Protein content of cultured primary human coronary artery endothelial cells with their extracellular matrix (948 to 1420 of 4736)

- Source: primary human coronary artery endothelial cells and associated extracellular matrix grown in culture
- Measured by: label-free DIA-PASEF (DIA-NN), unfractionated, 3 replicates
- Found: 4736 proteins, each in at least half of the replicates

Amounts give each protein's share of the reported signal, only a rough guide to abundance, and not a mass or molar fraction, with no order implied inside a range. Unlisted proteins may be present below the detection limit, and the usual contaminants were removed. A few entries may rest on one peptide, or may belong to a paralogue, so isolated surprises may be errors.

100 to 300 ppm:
symbol,accession,protein
AARSD1,Q9BTE6,Alanyl-tRNA editing protein Aarsd1
ABCE1,P61221,ATP-binding cassette sub-family E member 1
ABHD14B,Q96IU4,Putative protein-lysine deacylase ABHD14B
ABI1/ABI2,Q8IZP0,Abl interactor 1
ABRACL,Q9P1F3,Costars family protein ABRACL
ACBD3,Q9H3P7,Golgi resident protein GCP60
ACO1,P21399,Cytoplasmic aconitate hydratase
ACO2,Q99798,"Aconitate hydratase, mitochondrial"
ACOT9,Q9Y305,"Acyl-coenzyme A thioesterase 9, mitochondrial"
ACTA1,P68133,"Actin, alpha skeletal muscle"
ACTA2/ACTC1,P62736,"Actin, aortic smooth muscle"
ACTR1A,P61163,Alpha-centractin
ADA,P00813,Adenosine deaminase
ADGRL4,Q9HBW9,Adhesion G protein-coupled receptor L4
ADH5,P11766,Alcohol dehydrogenase class-3
ADI1,Q9BV57,Acireductone dioxygenase
ADISSP,Q9GZN8,Adipose-secreted signaling protein
AFAP1,Q8N556,Actin filament-associated protein 1
AGFG1,P52594,Arf-GAP domain and FG repeat-containing protein 1
AIMP2,Q13155,Aminoacyl tRNA synthase complex-interacting multifunctional protein 2
AK3,Q9UIJ7,"GTP:AMP phosphotransferase AK3, mitochondrial"
AKR1A1,P14550,Aldo-keto reductase family 1 member A1
AKR1E2,Q96JD6,"1,5-anhydro-D-fructose reductase"
AKR7A2,O43488,Aflatoxin B1 aldehyde reductase member 2
ALDH18A1,P54886,Delta-1-pyrroline-5-carboxylate synthase
ALDH7A1,P49419,Alpha-aminoadipic semialdehyde dehydrogenase
ALDH9A1,P49189,4-trimethylaminobutyraldehyde dehydrogenase
ALDOC,P09972,Fructose-bisphosphate aldolase C
ALYREF,Q86V81,THO complex subunit 4
AMDHD2,Q9Y303,N-acetylglucosamine-6-phosphate deacetylase
ANP32E,Q9BTT0,Acidic leucine-rich nuclear phosphoprotein 32 family member E
AP2A1,O95782,AP-2 complex subunit alpha-1
AP2A2/AP2A1,O94973,AP-2 complex subunit alpha-2
AP3B1,O00203,AP-3 complex subunit beta-1
APEH,P13798,Acylamino-acid-releasing enzyme
APEX1,P27695,DNA repair nuclease/redox regulator APEX1
APIP,Q96GX9,Methylthioribulose-1-phosphate dehydratase
ARFGAP1,Q8N6T3,ADP-ribosylation factor GTPase-activating protein 1
ARFIP1,P53367,Arfaptin-1
ARGLU1,Q9NWB6,Arginine and glutamate-rich protein 1
ARHGAP1,Q07960,Rho GTPase-activating protein 1
ARHGAP24,Q8N264,Rho GTPase-activating protein 24
ARL6IP4,Q66PJ3,ADP-ribosylation factor-like protein 6-interacting protein 4
ARPC3,O15145,Actin-related protein 2/3 complex subunit 3
ARRB1,P49407,Beta-arrestin-1
ARSA,P15289,Arylsulfatase A
ATP5MG,O75964,"ATP synthase F(0) complex subunit g, mitochondrial"
ATP5PF,P18859,"ATP synthase peripheral stalk subunit F6, mitochondrial"
AVEN,Q9NQS1,Cell death regulator Aven
BACC1,Q8IXM2,BPTF-associated chromatin complex component 1
BAD,Q92934,Bcl2-associated agonist of cell death
BAG3,O95817,BAG family molecular chaperone regulator 3
BCAT1,P54687,"Branched-chain-amino-acid aminotransferase, cytosolic"
BCAT2,O15382,"Branched-chain-amino-acid aminotransferase, mitochondrial"
BCCIP,Q9P287,BRCA2 and CDKN1A-interacting protein
BCL10,O95999,B-cell lymphoma/leukemia 10
BID,P55957,BH3-interacting domain death agonist
BIN1,O00499,Myc box-dependent-interacting protein 1
BPGM,P07738,Bisphosphoglycerate mutase
BPNT1,O95861,"3'(2'),5'-bisphosphate nucleotidase 1"
BTD,P43251,Biotinidase
C11orf68,Q9H3H3,UPF0696 protein C11orf68
C11orf98,E9PRG8,Uncharacterized protein C11orf98
C4A,P0C0L4,Complement C4-A
CAPG,P40121,Macrophage-capping protein
CAPN1,P07384,Calpain-1 catalytic subunit
CASP7,P55210,Caspase-7
CD9,P21926,CD9 antigen
CDC42EP1,Q00587,Cdc42 effector protein 1
CDC42EP2,O14613,Cdc42 effector protein 2
CDH5,P33151,Cadherin-5
CDK1/CDK4/CDK2/…,P06493,Cyclin-dependent kinase 1
CELF1,Q92879,CUGBP Elav-like family member 1
CFI,P05156,Complement factor I
CGNL1,Q0VF96,Cingulin-like protein 1
CHMP4B,Q9H444,Charged multivesicular body protein 4b
CHORDC1,Q9UHD1,Cysteine and histidine-rich domain-containing protein 1
CHRAC1,Q9NRG0,Chromatin accessibility complex protein 1
CIAO2B,Q9Y3D0,Cytosolic iron-sulfur assembly component 2B
CLIP1,P30622,CAP-Gly domain-containing linker protein 1
CNRIP1,Q96F85,CB1 cannabinoid receptor-interacting protein 1
COL18A1,P39060,Collagen alpha-1(XVIII) chain
COL1A1,P02452,Collagen alpha-1(I) chain
COL6A1,P12109,Collagen alpha-1(VI) chain
COL8A1,P27658,Collagen alpha-1(VIII) chain
COMMD3,Q9UBI1,COMM domain-containing protein 3
COPA,P53621,Coatomer subunit alpha
COPG2/COPG1,Q9UBF2,Coatomer subunit gamma-2
COPS6,Q7L5N1,COP9 signalosome complex subunit 6
COPS8,Q99627,COP9 signalosome complex subunit 8
CPNE1,Q99829,Copine-1
CPNE3/CPNE2,O75131,Copine-3
CPOX,P36551,"Oxygen-dependent coproporphyrinogen-III oxidase, mitochondrial"
CPPED1,Q9BRF8,Serine/threonine-protein phosphatase CPPED1
CRKL,P46109,Crk-like protein
CRYZ,Q08257,Quinone oxidoreductase
CSK,P41240,Tyrosine-protein kinase CSK
CSNK2B,P67870,Casein kinase II subunit beta
CSTB,P04080,Cystatin-B
CSTF2,P33240,Cleavage stimulation factor subunit 2
CTNNBL1,Q8WYA6,Beta-catenin-like protein 1
CTSA,P10619,Lysosomal protective protein
DBI,P07108,Acyl-CoA-binding protein
DCTD,P32321,Deoxycytidylate deaminase
DCTN1,Q14203,Dynactin subunit 1
DCXR,Q7Z4W1,L-xylulose reductase
DDAH1,O94760,"N(G),N(G)-dimethylarginine dimethylaminohydrolase 1"
DDX19A,Q9NUU7,ATP-dependent RNA helicase DDX19A
DDX23,Q9BUQ8,Probable ATP-dependent RNA helicase DDX23
DDX27,Q96GQ7,Probable ATP-dependent RNA helicase DDX27
DDX42,Q86XP3,ATP-dependent RNA helicase DDX42
DDX46,Q7L014,Probable ATP-dependent RNA helicase DDX46
DEK,P35659,Protein DEK
DES,P17661,Desmin
DHRS4,Q9BTZ2,Dehydrogenase/reductase SDR family member 4
DHX9,Q08211,ATP-dependent RNA helicase A
DLAT,P10515,"Dihydrolipoyllysine-residue acetyltransferase component of pyruvate dehydrogenase complex, mitochondrial"
DLD,P09622,"Dihydrolipoyl dehydrogenase, mitochondrial"
DNAJA1,P31689,DnaJ homolog subfamily A member 1
DNAJA2,O60884,DnaJ homolog subfamily A member 2
DNAJA3,Q96EY1,"DnaJ homolog subfamily A member 3, mitochondrial"
DPP3,Q9NY33,Dipeptidyl peptidase 3
DPP7,Q9UHL4,Dipeptidyl peptidase 2
DTYMK,P23919,Thymidylate kinase
DUSP23,Q9BVJ7,Dual specificity protein phosphatase 23
DUT,P33316,"Deoxyuridine 5'-triphosphate nucleotidohydrolase, mitochondrial"
ECI2,O75521,Enoyl-CoA delta isomerase 2
EFTUD2,Q15029,116 kDa U5 small nuclear ribonucleoprotein component
EHD2,Q9NZN4,EH domain-containing protein 2
EIF1AY/EIF1AX,O14602,"Eukaryotic translation initiation factor 1A, Y-chromosomal"
EIF2A,Q9BY44,Eukaryotic translation initiation factor 2A
EIF2B2,P49770,Translation initiation factor eIF2B subunit beta
EIF2S3/EIF2S3B,P41091,Eukaryotic translation initiation factor 2 subunit 3
EIF3A,Q14152,Eukaryotic translation initiation factor 3 subunit A
EIF3D,O15371,Eukaryotic translation initiation factor 3 subunit D
EIF3H,O15372,Eukaryotic translation initiation factor 3 subunit H
EIF5B,O60841,Eukaryotic translation initiation factor 5B
EIPR1,Q53HC9,EARP and GARP complex-interacting protein 1
ENG,P17813,Endoglin
EPB41L3,Q9Y2J2,Band 4.1-like protein 3
EPN2,O95208,Epsin-2
EPRS1,P07814,Bifunctional glutamate/proline--tRNA ligase
EPS15,P42566,Epidermal growth factor receptor substrate 15
EPS15L1,Q9UBC2,Epidermal growth factor receptor substrate 15-like 1
ERC1,Q8IUD2,ELKS/Rab6-interacting/CAST family member 1
ERLIN2,O94905,Erlin-2
ERO1A,Q96HE7,ERO1-like protein alpha
FAH,P16930,Fumarylacetoacetase
FAHD1,Q6P587,"Oxaloacetate tautomerase FAHD1, mitochondrial"
FAM50A,Q14320,Protein FAM50A
FAM98A,Q8NCA5,Protein FAM98A
FASN,P49327,Fatty acid synthase
FKBP5,Q13451,Peptidyl-prolyl cis-trans isomerase FKBP5
FKBP7,Q9Y680,Peptidyl-prolyl cis-trans isomerase FKBP7
FLOT1,O75955,Flotillin-1
FNTA,P49354,Protein farnesyltransferase/geranylgeranyltransferase type-1 subunit alpha
FTH1,P02794,Ferritin heavy chain
GBA1,P04062,Lysosomal acid glucosylceramidase
GBE1,Q04446,"1,4-alpha-glucan-branching enzyme"
GDF15,Q99988,Growth/differentiation factor 15
GDI1/GDI2,P31150,Rab GDP dissociation inhibitor alpha
GGCT,O75223,Gamma-glutamylcyclotransferase
GLRX5,Q86SX6,"Glutaredoxin-related protein 5, mitochondrial"
GM2A,P17900,Ganglioside GM2 activator
GMFB,P60983,Glia maturation factor beta
GMPS,P49915,GMP synthase [glutamine-hydrolyzing]
GNB3/GNB1/GNB2,P16520,Guanine nucleotide-binding protein G(I)/G(S)/G(T) subunit beta-3
GNL3,Q9BVP2,Guanine nucleotide-binding protein-like 3
GNPDA1,P46926,Glucosamine-6-phosphate deaminase 1
GOLGA2,Q08379,Golgin subfamily A member 2
GRB2,P62993,Growth factor receptor-bound protein 2
GSDMD,P57764,Gasdermin-D
GSTM3,P21266,Glutathione S-transferase Mu 3
GUK1,Q16774,Guanylate kinase
H2AC11/H2AC7/H2AC20/…,P0C0S8,Histone H2A type 1
HAGH,Q16775,"Hydroxyacylglutathione hydrolase, mitochondrial"
HCFC1,P51610,Host cell factor 1
HDGFL2,Q7Z4V5,Hepatoma-derived growth factor-related protein 2
HEXA,P06865,Beta-hexosaminidase subunit alpha
HGFAC,Q04756,Hepatocyte growth factor activator serine protease
HGH1,Q9BTY7,Protein HGH1 homolog
HHIP,Q96QV1,Hedgehog-interacting protein
HK1,P19367,Hexokinase-1
HMGB3,O15347,High mobility group protein B3
HOMER3,Q9NSC5,Homer protein homolog 3
HP1BP3,Q5SSJ5,Heterochromatin protein 1-binding protein 3
HPCAL1,P37235,Hippocalcin-like protein 1
HPRT1,P00492,Hypoxanthine-guanine phosphoribosyltransferase
HS1BP3,Q53T59,HCLS1-binding protein 3
HSPA13,P48723,Heat shock 70 kDa protein 13
ICAM1,P05362,Intercellular adhesion molecule 1
IDE,P14735,Insulin-degrading enzyme
IDH3A,P50213,"Isocitrate dehydrogenase [NAD] subunit alpha, mitochondrial"
IDI1,Q13907,Isopentenyl-diphosphate Delta-isomerase 1
IFI16,Q16666,Gamma-interferon-inducible protein 16
IGBP1,P78318,Immunoglobulin-binding protein 1
IGF2BP1,Q9NZI8,Insulin-like growth factor 2 mRNA-binding protein 1
IK,Q13123,Protein Red
ILK,Q13418,Scaffold protein ILK
ILKAP,Q9H0C8,Integrin-linked kinase-associated serine/threonine phosphatase 2C
INPP5F,Q9Y2H2,Phosphatidylinositide phosphatase SAC2
IRGQ,Q8WZA9,Immunity-related GTPase family Q protein
IST1,P53990,IST1 homolog
ISYNA1,Q9NPH2,Inositol-3-phosphate synthase 1
ITGA2,P17301,Integrin alpha-2
ITGA3,P26006,Integrin alpha-3
KDR,P35968,Vascular endothelial growth factor receptor 2
KIF5B,P33176,Kinesin-1 heavy chain
KPNA2,P52292,Importin subunit alpha-1
KPNA4,O00629,Importin subunit alpha-3
KPNA5/KPNA6/KPNA1,O15131,Importin subunit alpha-6
KPNA6,O60684,Importin subunit alpha-7
LAMTOR3,Q9UHA4,Ragulator complex protein LAMTOR3
LAP3,P28838,Cytosol aminopeptidase
LCP1/PLS3/PLS1,P13796,Plastin-2
LGMN,Q99538,Legumain
LMAN1,P49257,Protein ERGIC-53
LONP1,P36776,"Lon protease homolog, mitochondrial"
LPP,Q93052,Lipoma-preferred partner
LSM1,O15116,U6 snRNA-associated Sm-like protein LSm1
LSM8,O95777,U6 snRNA-associated Sm-like protein LSm8
LTBP2,Q14767,Latent-transforming growth factor beta-binding protein 2
LUC7L/LUC7L2,Q9NQ29,Putative RNA-binding protein Luc7-like 1
LUZP1,Q86V48,Leucine zipper protein 1
MAN2B1,O00754,Lysosomal alpha-mannosidase
MAP2,P11137,Microtubule-associated protein 2
MAP2K2/MAP2K1,P36507,Dual specificity mitogen-activated protein kinase kinase 2
MAPRE2,Q15555,Microtubule-associated protein RP/EB family member 2
MCM3,P25205,DNA replication licensing factor MCM3
MCM7,P33993,DNA replication licensing factor MCM7
ME2,P23368,"NAD-dependent malic enzyme, mitochondrial"
MIX23,Q4VC31,Protein MIX23
MMP1,P03956,Interstitial collagenase
MMRN1,Q13201,Multimerin-1
MRE11,P49959,Double-strand break repair protein MRE11
MRPL1,Q9BYD6,Large ribosomal subunit protein uL1m
MRPL15,Q9P015,Large ribosomal subunit protein uL15m
MRPL41,Q8IXM3,Large ribosomal subunit protein mL41
MRPL45,Q9BRJ2,Large ribosomal subunit protein mL45
MRPL50,Q8N5N7,Large ribosomal subunit protein mL50
MRPL53,Q96EL3,Large ribosomal subunit protein mL53
MRPL58,Q14197,Large ribosomal subunit protein mL62
MRPS23,Q9Y3D9,Small ribosomal subunit protein mS23
MRPS28,Q9Y2Q9,Small ribosomal subunit protein bS1m
MSRB3,Q8IXL7,Methionine-R-sulfoxide reductase B3
MTHFD1L,Q6UB35,"Monofunctional C1-tetrahydrofolate synthase, mitochondrial"
MYG1,Q9HB07,MYG1 exonuclease
MYO1C,O00159,Unconventional myosin-Ic
MYOF,Q9NZM1,Myoferlin
NAA10,P41227,N-alpha-acetyltransferase 10
NAA50,Q9GZZ1,N-alpha-acetyltransferase 50
NDRG3,Q9UGV2,Protein NDRG3
NDUFA5,Q16718,NADH dehydrogenase [ubiquinone] 1 alpha subcomplex subunit 5
NDUFA6,P56556,NADH dehydrogenase [ubiquinone] 1 alpha subcomplex subunit 6
NDUFA8,P51970,NADH dehydrogenase [ubiquinone] 1 alpha subcomplex subunit 8
NDUFS5,O43920,NADH dehydrogenase [ubiquinone] iron-sulfur protein 5
NDUFS6,O75380,"NADH dehydrogenase [ubiquinone] iron-sulfur protein 6, mitochondrial"
NDUFV1,P49821,"NADH dehydrogenase [ubiquinone] flavoprotein 1, mitochondrial"
NENF,Q9UMX5,Neudesin
NEXN,Q0ZGT2,Nexilin
NHERF2,Q15599,Na(+)/H(+) exchange regulatory cofactor NHE-RF2
NIBAN2,Q96TA1,Protein Niban 2
NIPSNAP3A,Q9UFN0,Protein NipSnap homolog 3A
NOB1,Q9ULX3,RNA-binding protein NOB1
NOLC1,Q14978,Nucleolar and coiled-body phosphoprotein 1
NOP2,P46087,28S rRNA (cytosine(4447)-C(5))-methyltransferase
NOVA2,Q9UNW9,RNA-binding protein Nova-2
NPEPPS,P55786,Puromycin-sensitive aminopeptidase
NPM1,P06748,Nucleophosmin
NRBP1,Q9UHY1,Nuclear receptor-binding protein
NRCAM,Q92823,Neuronal cell adhesion molecule
NSF,P46459,Vesicle-fusing ATPase
NUBP2,Q9Y5Y2,Cytosolic Fe-S cluster assembly factor NUBP2
NUDCD3,Q8IVD9,NudC domain-containing protein 3
NUDT4,Q9NZJ9,Diphosphoinositol polyphosphate phosphohydrolase 2
NUMB,P49757,Protein numb homolog
NUP43,Q8NFH3,Nucleoporin Nup43
NUP88,Q99567,Nuclear pore complex protein Nup88
OCIAD2,Q56VL3,OCIA domain-containing protein 2
P3H2,Q8IVL5,Prolyl 3-hydroxylase 2
P3H3,Q8IVL6,Prolyl 3-hydroxylase 3
P3H4,Q92791,Endoplasmic reticulum protein SC65
PALM2AKAP2,Q9Y2D5,PALM2-AKAP2 fusion protein
PARVB/PARVA,Q9HBI1,Beta-parvin
PCBP1,Q15365,Poly(rC)-binding protein 1
PDCD4,Q53EL6,Programmed cell death protein 4
PDCD6,O75340,Programmed cell death protein 6
PDCL3,Q9H2J4,Phosducin-like protein 3
PDHA1,P08559,"Pyruvate dehydrogenase E1 component subunit alpha, somatic form, mitochondrial"
PDLIM2,Q96JY6,PDZ and LIM domain protein 2
PECAM1,P16284,Platelet endothelial cell adhesion molecule
PFAS,O15067,Phosphoribosylformylglycinamidine synthase
PFDN4,Q9NQP4,Prefoldin subunit 4
PGP,A6NDG6,Glycerol-3-phosphate phosphatase
PGRMC1,O00264,Membrane-associated progesterone receptor component 1
PHF6,Q8IWS0,PHD finger protein 6
PHPT1,Q9NRX4,14 kDa phosphohistidine phosphatase
PITHD1,Q9GZP4,PITH domain-containing protein 1
PITRM1,Q5JRX3,"Presequence protease, mitochondrial"
PLOD1,Q02809,"Procollagen-lysine,2-oxoglutarate 5-dioxygenase 1"
PLOD3,O60568,Multifunctional procollagen lysine hydroxylase and glycosyltransferase LH3
PLPBP,O94903,Pyridoxal phosphate homeostasis protein
PML,P29590,Protein PML
PMVK,Q15126,Phosphomevalonate kinase
PNN,Q9H307,Pinin
PNPT1,Q8TCS8,"Polyribonucleotide nucleotidyltransferase 1, mitochondrial"
PODXL,O00592,Podocalyxin
POLDIP2,Q9Y2S7,Polymerase delta-interacting protein 2
POLR1C,O15160,DNA-directed RNA polymerases I and III subunit RPAC1
POLR1D,P0DPB6,DNA-directed RNA polymerases I and III subunit RPAC2
PON2,Q15165,Serum paraoxonase/arylesterase 2
PPM1F,P49593,Protein phosphatase 1F
PPP1CA,P62136,Serine/threonine-protein phosphatase PP1-alpha catalytic subunit
PRCP,P42785,Lysosomal Pro-X carboxypeptidase
PRKAR2B,P31323,cAMP-dependent protein kinase type II-beta regulatory subunit
PRKRA,O75569,Interferon-inducible double-stranded RNA-dependent protein kinase activator A
PRPF8,Q6P2Q9,Pre-mRNA-processing-splicing factor 8
PSMD12,O00232,26S proteasome non-ATPase regulatory subunit 12
PSMD3,O43242,26S proteasome non-ATPase regulatory subunit 3
PSMD6,Q15008,26S proteasome non-ATPase regulatory subunit 6
PSMD9,O00233,26S proteasome non-ATPase regulatory subunit 9
PSME2,Q9UL46,Proteasome activator complex subunit 2
PSMF1,Q92530,Proteasome inhibitor PI31 subunit
PTGES2,Q9H7Z7,Prostaglandin E synthase 2
PTGR1,Q14914,Prostaglandin reductase 1
PTPN11,Q06124,Tyrosine-protein phosphatase non-receptor type 11
PURA,Q00577,Transcriptional activator protein Pur-alpha
PURB,Q96QR8,Transcriptional regulator protein Pur-beta
PWP1,Q13610,Periodic tryptophan protein 1 homolog
PXN,P49023,Paxillin
PYCR1,P32322,"Pyrroline-5-carboxylate reductase 1, mitochondrial"
PYGL/PYGB,P06737,"Glycogen phosphorylase, liver form"
QTRT1,Q9BXR0,Queuine tRNA-ribosyltransferase catalytic subunit 1
RAB1B,Q9H0U4,Ras-related protein Rab-1B
RAB7A,P51149,Ras-related protein Rab-7a
RABGEF1,Q9UJ41,Rab5 GDP/GTP exchange factor
RAI14,Q9P0K7,Ankycorbin
RALYL,Q86SE5,RNA-binding Raly-like protein
RAVER1,A0A087WZ13,Ribonucleoprotein PTB-binding 1
RBM10,P98175,RNA-binding protein 10
RBM12,Q9NTZ6,RNA-binding protein 12
RBM22,Q9NW64,Pre-mRNA-splicing factor RBM22
RBM25,P49756,RNA-binding protein 25
RBM39,Q14498,RNA-binding protein 39
RBM42,Q9BTD8,RNA-binding protein 42
RBMS1/RBMS3,P29558,"RNA-binding motif, single-stranded-interacting protein 1"
RCC1,P18754,Regulator of chromosome condensation
RELA,Q04206,Transcription factor p65
REXO2,Q9Y3B8,"Oligoribonuclease, mitochondrial"
RHOC,P08134,Rho-related GTP-binding protein RhoC
RIPK2,O43353,Receptor-interacting serine/threonine-protein kinase 2
ROCK2,O75116,Rho-associated protein kinase 2
RPA2,P15927,Replication protein A 32 kDa subunit
RPL10A,P62906,Large ribosomal subunit protein uL1
RPL13A,P40429,Large ribosomal subunit protein uL13
RPL14,P50914,Large ribosomal subunit protein eL14
RPL32,P62910,Large ribosomal subunit protein eL32
RPL34,P49207,Large ribosomal subunit protein eL34
RPL35,P42766,Large ribosomal subunit protein uL29
RPL36A/RPL36AL,P83881,Large ribosomal subunit protein eL42
RPL7,P18124,Large ribosomal subunit protein uL30
RPN2,P04844,Dolichyl-diphosphooligosaccharide--protein glycosyltransferase subunit 2
RPRD1B,Q9NQG5,Regulation of nuclear pre-mRNA domain-containing protein 1B
RRP15,Q9Y3B9,RRP15-like protein
RRS1,Q15050,Ribosome biogenesis regulatory protein homolog
RTCA,O00442,RNA 3'-terminal phosphate cyclase
SAE1,Q9UBE0,SUMO-activating enzyme subunit 1
SART1,O43290,U4/U6.U5 tri-snRNP-associated protein 1
SBDS,Q9Y3A5,Ribosome maturation protein SBDS
SCFD1,Q8WVM8,Sec1 family domain-containing protein 1
SCRN1,Q12765,Secernin-1
SDF2L1,Q9HCN8,Stromal cell-derived factor 2-like protein 1
SDF4,Q9BRK5,45 kDa calcium-binding protein
SDHB,P21912,"Succinate dehydrogenase [ubiquinone] iron-sulfur subunit, mitochondrial"
SEC23IP,Q9Y6Y8,SEC23-interacting protein
SEC24C,P53992,Protein transport protein Sec24C
SELENOF,O60613,Selenoprotein F
SEPTIN11,Q9NVA2,Septin-11
SEPTIN8,Q92599,Septin-8
SERPINB1,P30740,Leukocyte elastase inhibitor
SF1,Q15637,Splicing factor 1
SF3A1,Q15459,Splicing factor 3A subunit 1
SF3B3,Q15393,Splicing factor 3B subunit 3
SH3BGRL2,Q9UJC5,SH3 domain-binding glutamic acid-rich-like protein 2
SH3GLB2,Q9NR46,Endophilin-B2
SKIC8,Q9GZS3,Superkiller complex protein 8
SLC25A24,Q6NUK1,Mitochondrial adenyl nucleotide antiporter SLC25A24
SLC3A2,P08195,Amino acid transporter heavy chain SLC3A2
SMAD3/SMAD2/SMAD1,P84022,Mothers against decapentaplegic homolog 3
SMAP1,Q8IYB5,Stromal membrane-associated protein 1
SMARCC2/SMARCC1,Q8TAQ2,SWI/SNF complex subunit SMARCC2
SNRNP40,Q96DI7,U5 small nuclear ribonucleoprotein 40 kDa protein
SNRPC,P09234,U1 small nuclear ribonucleoprotein C
SNRPD1,P62314,Small nuclear ribonucleoprotein Sm D1
SNTB2,Q13425,Beta-2-syntrophin
SNX6,Q9UNH7,Sorting nexin-6
SORBS2,O94875,Sorbin and SH3 domain-containing protein 2
SPART,Q8N0X7,Spartin
SPOCK1,Q08629,Testican-1
SPR,P35270,Sepiapterin reductase
SPRYD4,Q8WW59,SPRY domain-containing protein 4
SPTBN1,Q01082,"Spectrin beta chain, non-erythrocytic 1"
SQSTM1,Q13501,Sequestosome-1
SRP14,P37108,Signal recognition particle 14 kDa protein
SRP72,O76094,Signal recognition particle subunit SRP72
SRRM1,Q8IYB3,Serine/arginine repetitive matrix protein 1
SRSF10,O75494,Serine/arginine-rich splicing factor 10
SSBP1,Q04837,"Single-stranded DNA-binding protein, mitochondrial"
SSR4,P51571,Translocon-associated protein subunit delta
STAM2,O75886,Signal transducing adapter molecule 2
STAU1,O95793,Double-stranded RNA-binding protein Staufen homolog 1
STK24,Q9Y6E0,Serine/threonine-protein kinase 24
STK25/STK24,O00506,Serine/threonine-protein kinase 25
STUB1,Q9UNE7,E3 ubiquitin-protein ligase CHIP
SULT1A1,P50225,Sulfotransferase 1A1
SULT1B1,O43704,Sulfotransferase 1B1
SYAP1,Q96A49,Synapse-associated protein 1
SYNPO,Q8N3V7,Synaptopodin
TAOK3,Q9H2K8,Serine/threonine-protein kinase TAO3
TARS1,P26639,"Threonine--tRNA ligase 1, cytoplasmic"
TBC1D15,Q8TC07,TBC1 domain family member 15
TCEA1,P23193,Transcription elongation factor A protein 1
TCERG1,O14776,Transcription elongation regulator 1
TENM3,Q9P273,Teneurin-3
TFAM,Q00059,"Transcription factor A, mitochondrial"
TGFBI,Q15582,Transforming growth factor-beta-induced protein ig-h3
THBS4/THBS3,P35443,Thrombospondin-4
THRAP3,Q9Y2W1,Thyroid hormone receptor-associated protein 3
THYN1,Q9P016,Thymocyte nuclear protein 1
TIMP1,P01033,Metalloproteinase inhibitor 1
TJP1,Q07157,Tight junction protein 1
TMEM263,Q8WUH6,Transmembrane protein 263
TMPO,P42166,"Lamina-associated polypeptide 2, isoform alpha"
TNKS1BP1,Q9C0C2,182 kDa tankyrase-1-binding protein
TOE1,Q96GM8,Target of EGR1 protein 1
TOM1,O60784,Target of Myb1 membrane trafficking protein
TOM1L2,Q6ZVM7,TOM1-like protein 2
TOMM40,O96008,Mitochondrial import receptor subunit TOM40 homolog
TOMM70,O94826,Mitochondrial import receptor subunit TOM70
TOP1,P11387,DNA topoisomerase 1
TPR,P12270,Nucleoprotein TPR
TRAP1,Q12931,"Heat shock protein 75 kDa, mitochondrial"
TRIP10,Q15642,Cdc42-interacting protein 4
TRIP6,Q15654,Thyroid receptor-interacting protein 6
TSC22D4,Q9Y3Q8,TSC22 domain family protein 4
TUBG1,P23258,Tubulin gamma-1 chain
TWF2,Q6IBS0,Twinfilin-2
UBA2,Q9UBT2,SUMO-activating enzyme subunit 2
UBA3,Q8TBC4,NEDD8-activating enzyme E1 catalytic subunit
UBE2A,P49459,Ubiquitin-conjugating enzyme E2 A
UBE2H,P62256,Ubiquitin-conjugating enzyme E2 H
UBE2K,P61086,Ubiquitin-conjugating enzyme E2 K
UBE2Z,Q9H832,Ubiquitin-conjugating enzyme E2 Z
UBQLN2,Q9UHD9,Ubiquilin-2
UBXN1,Q04323,UBX domain-containing protein 1
UCHL5,Q9Y5K5,Ubiquitin carboxyl-terminal hydrolase isozyme L5
UFC1,Q9Y3C8,Ubiquitin-fold modifier-conjugating enzyme 1
UFD1,Q92890,Ubiquitin recognition factor in ER-associated degradation protein 1
UPF1,Q92900,Regulator of nonsense transcripts 1
UQCRC1,P31930,"Cytochrome b-c1 complex subunit 1, mitochondrial"
VNN1,O95497,Pantetheinase
VPS26A,O75436,Vacuolar protein sorting-associated protein 26A
VPS35,Q96QK1,Vacuolar protein sorting-associated protein 35
VPS4A,Q9UN37,Vacuolar protein sorting-associated protein 4A
WASF2,Q9Y6W5,Actin-binding protein WASF2
WASH3P/WASH2P,C4AMC7,Putative WAS protein family homolog 3
WBP11,Q9Y2W2,WW domain-binding protein 11
WWTR1,Q9GZV5,WW domain-containing transcription regulator protein 1
YWHAH,Q04917,14-3-3 protein eta
ZC3H15,Q8WU90,Zinc finger CCCH domain-containing protein 15
ZNF207,O43670,BUB3-interacting and GLEBS motif-containing protein ZNF207
ZNF326,Q5BKZ1,DBIRD complex subunit ZNF326
ZNF706,Q9Y5V0,Zinc finger protein 706